ric8b, Chaperone Ric-8B in Danio rerio [Q6DRJ9]

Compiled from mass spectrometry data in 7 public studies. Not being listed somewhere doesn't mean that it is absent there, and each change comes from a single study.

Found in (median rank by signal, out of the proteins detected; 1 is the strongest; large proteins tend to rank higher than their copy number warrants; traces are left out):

• gastrointestinal tract [no. 1100 of 1700 (1 study)]
• liver [no. 2000 of 5200 (1 study)]
• larval trunk [no. 2800 of 6800 (1 study)]
• PAC2 cells [no. 2900 of 6400 (1 study)]
• embryo [no. 3800 of 7700 (1 study)]
• larva [no. 3400 of 6000 (1 study)]
• ventricle [no. 3200 of 5000 (1 study)]
• atrium [no. 3400 of 5300 (1 study)]